## TSC22D1 – TSC22 domain family protein 1, Sus scrofa

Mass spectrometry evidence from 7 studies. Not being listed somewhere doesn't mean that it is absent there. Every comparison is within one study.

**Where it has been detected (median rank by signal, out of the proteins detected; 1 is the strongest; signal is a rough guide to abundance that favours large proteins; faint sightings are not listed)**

- skeletal muscle	#460 of 780 (1 study)
- heart left ventricle	#1400 of 3500 (1 study)
- cerebral cortex	#2600 of 4600 (1 study)
- left ventricle	#2900 of 5000 (1 study)
- caudate nucleus	#3000 of 5100 (1 study)
- pancreas	#3900 of 6500 (2 studies, 3700 to 4100)
- pancreatic ductal organoids	#5200 of 8300 (1 study)